**Uncharacterized protein YjqA (yjqA), Bacillus subtilis [O34593]**

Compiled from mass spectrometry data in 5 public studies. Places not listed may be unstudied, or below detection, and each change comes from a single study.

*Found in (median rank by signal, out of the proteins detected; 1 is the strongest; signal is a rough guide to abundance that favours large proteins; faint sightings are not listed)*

- cultured cells: #770 of 1700 (4 studies, 680 to 1100)
- pellicle biofilm: #1400 of 2500 (1 study)

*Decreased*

- 20 h vs 8 h of biofilm growth, in pellicle biofilm of Bacillus subtilis NCIB 3610: 1.8x (n=3)
- 32 h vs 8 h of biofilm growth, in pellicle biofilm of Bacillus subtilis NCIB 3610: 1.7x (n=3)